Glycine max LOC100527187, RRM domain-containing protein

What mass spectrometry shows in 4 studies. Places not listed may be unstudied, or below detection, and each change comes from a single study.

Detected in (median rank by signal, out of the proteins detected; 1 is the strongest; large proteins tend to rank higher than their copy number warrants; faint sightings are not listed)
- leaf [no. 1600 of 7200 (1 study)]
- alternative protein food [no. 1900 of 4300 (1 study)]
- root [no. 2500 of 5500 (1 study)]
- radicle [no. 2100 of 3100 (1 study)]